# Probable cytochrome P450 4d14 (Cyp4d14) in Drosophila melanogaster

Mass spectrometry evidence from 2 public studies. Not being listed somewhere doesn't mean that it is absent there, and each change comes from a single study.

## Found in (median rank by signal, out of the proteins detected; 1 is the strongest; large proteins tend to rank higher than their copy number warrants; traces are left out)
larva; #1700 of 5100 (2 studies, 1500 to 1900)
prepupa; #2300 of 6900 (1 study)

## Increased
heterozygous atg2 mutation vs mtDNA mutator alone, in whole third instar Drosophila melanogaster larvae: 1.8× (n=4)
heterozygous dilp1 mutation vs mtDNA mutator alone, in whole third instar Drosophila melanogaster larvae: 1.9× (n=4)